**Tryptophan-derived metabolites in feces of conventionally raised versus germ-free C57BL/6J mice**

Feces from adult male C57BL/6J mice raised with a normal gut microbiota were compared with feces from germ-free mice, which have no gut microbes. A panel of tryptophan and its indole, oxindole, quinoline and kynurenine-pathway derivatives was measured by liquid chromatography–mass spectrometry. Gut bacteria convert dietary tryptophan into many indole compounds, several of which act as aryl hydrocarbon receptor (AhR) agonists. The two groups were housed separately, and the germ-free animals came from a dedicated gnotobiotic facility.

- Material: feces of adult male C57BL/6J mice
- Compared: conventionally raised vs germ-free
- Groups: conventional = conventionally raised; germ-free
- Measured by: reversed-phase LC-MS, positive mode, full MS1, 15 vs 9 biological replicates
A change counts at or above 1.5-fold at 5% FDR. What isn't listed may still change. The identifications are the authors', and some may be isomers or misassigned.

Of 15 compounds tested, 14 were higher and none lower in “conventional” than in “germ-free”.

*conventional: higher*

| metabolite | fold | consistent replicates |
| --- | --- | --- |
| 2,8-Quinolinediol | 100× | 15/15 |
| 2-Oxindole-3-acetic acid | 81× | 15/15 |
| 3-Methyloxindole | 66× | 14/15 |
| Oxindole | 36× | 15/15 |
| 2-Hydroxyquinoline | 33× | 15/15 |
| Indole-3-acetic acid | 14× | 15/15 |
| Indole-3-lactic acid | 6.6× | 15/15 |
| Kynurenic acid | 6.1× | 15/15 |
| Tryptophol | 3.9× | 14/15 |
| Indole-3-carboxaldehyde | 3.3× | 15/15 |
| Indole-3-propionic acid | 3× | 15/15 |
| Indole | 2× | 12/15 |
| Tryptamine | 1.9× | 12/15 |
| Indole-3-acetaldehyde | 1.6× | 14/15 |

The largest differences are in oxidised products such as 2,8-quinolinediol, 2-oxindole-3-acetic acid, 3-methyloxindole and oxindole, all at least 35-fold higher with a microbiota. Indole-3-acetic acid, indole-3-lactic acid and indole-3-propionic acid, well-known bacterial tryptophan catabolites, are also higher. The two groups also differ in housing and facility of origin, and the quinoline compounds are putative identifications.